At1g23750, F5O8.30 protein in Arabidopsis thaliana

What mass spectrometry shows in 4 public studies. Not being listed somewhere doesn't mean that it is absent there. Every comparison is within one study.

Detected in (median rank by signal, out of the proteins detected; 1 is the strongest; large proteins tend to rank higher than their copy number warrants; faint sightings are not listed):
• seed  no. 2200 of 7800 (1 study)

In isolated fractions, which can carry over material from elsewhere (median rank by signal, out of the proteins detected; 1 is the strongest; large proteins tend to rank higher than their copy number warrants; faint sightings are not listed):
• seed, polysomes  no. 1200 of 6400 (1 study)
• seed, monosomes  no. 1500 of 5900 (1 study)

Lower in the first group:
• whole seedlings of Arabidopsis thaliana Col-0 grown 3 days in the dark | 72 h white light vs 0 h (etiolated) | 2.2× (n=3)
• whole seedlings of Arabidopsis thaliana Col-0 grown 3 days in the dark | 96 h white light vs 0 h (etiolated) | 1.8× (n=3)
• Arabidopsis thaliana plants | carbon starvation vs control with carbon, in atg5 knockout | 2.5× (n=4)